## rluB – Pseudouridine synthase, Pseudomonas putida

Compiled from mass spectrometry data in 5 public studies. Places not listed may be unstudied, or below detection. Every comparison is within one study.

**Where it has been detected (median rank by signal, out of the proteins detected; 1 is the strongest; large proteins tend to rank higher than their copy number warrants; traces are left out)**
  cultured cells — rank 700 of 2600 (5 studies, 300 to 1000)

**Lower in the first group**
  CRISPRi PP_0368+PP_0437 vs control strain, in Pseudomonas putida KT2440 CRISPRi strains engineered for isoprenol production: 1.6x (n=3)
  CRISPRi PP_0368+PP_0751+PP_0812+PP_0815 vs control strain, in Pseudomonas putida KT2440 CRISPRi strains engineered for isoprenol production: 2.1x (n=3)
  CRISPRi PP_0368+PP_0751+PP_0812 vs control strain, in Pseudomonas putida KT2440 CRISPRi strains engineered for isoprenol production: 2.6x (n=3)
  CRISPRi PP_0368+PP_0751+PP_0813 vs control strain, in Pseudomonas putida KT2440 CRISPRi strains engineered for isoprenol production: 2.5x (n=3); this study has 14 more such comparisons